## Igdcc4, Immunoglobulin superfamily DCC subclass member 4, Rattus norvegicus

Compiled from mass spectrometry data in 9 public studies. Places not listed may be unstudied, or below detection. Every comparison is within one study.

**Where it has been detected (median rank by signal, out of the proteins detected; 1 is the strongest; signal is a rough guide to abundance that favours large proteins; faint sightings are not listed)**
* urine — #790 of 1900 (1 study)
* hippocampus — #4000 of 8500 (2 studies, 3400 to 4600)
* spinal cord — #3900 of 6900 (2 studies, 3600 to 4200)
* heart — #4300 of 6700 (1 study)
* frontal cortex — #4400 of 6700 (1 study)

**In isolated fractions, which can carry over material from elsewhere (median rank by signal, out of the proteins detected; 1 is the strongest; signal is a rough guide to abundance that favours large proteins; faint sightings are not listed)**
* cortical neurons, cell surface — #250 of 830 (1 study)
* L6 myoblasts, membranes — #1000 of 6200 (1 study)